## COQ7 5-demethoxyubiquinone hydroxylase, mitochondrial, Candida albicans

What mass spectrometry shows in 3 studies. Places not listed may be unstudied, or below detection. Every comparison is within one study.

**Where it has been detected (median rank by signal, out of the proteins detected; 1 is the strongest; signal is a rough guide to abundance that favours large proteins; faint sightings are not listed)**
• cultured cells — no. 2300 of 3800 (2 studies, 2100 to 2500)
• bone marrow-derived macrophages (Mus musculus with Candida albicans) — no. 4600 of 9300 (1 study)

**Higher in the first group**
• Spider medium vs YNB minimal medium, in Candida albicans SC5314 cells: 2.5× (n=4)